Chaetomium thermophilum Large ribosomal subunit protein mL44 (CTHT_0032460)

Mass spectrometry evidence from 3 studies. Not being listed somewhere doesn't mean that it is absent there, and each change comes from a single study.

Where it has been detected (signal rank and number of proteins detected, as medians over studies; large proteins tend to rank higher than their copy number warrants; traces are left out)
* cultured cells | #1400 of 5000 (1 study)
* mycelium | #2000 of 3700 (1 study)

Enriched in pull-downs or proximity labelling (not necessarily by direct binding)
* SND3-TwinStrep/CCDC47-FLAG pull-down vs wild-type control pull-down, both in the ribosome-pellet fraction [ribosome-pellet fraction of anti-FLAG pull-downs from Chaetomium thermophilum membranes]: 2.2-fold (n=4)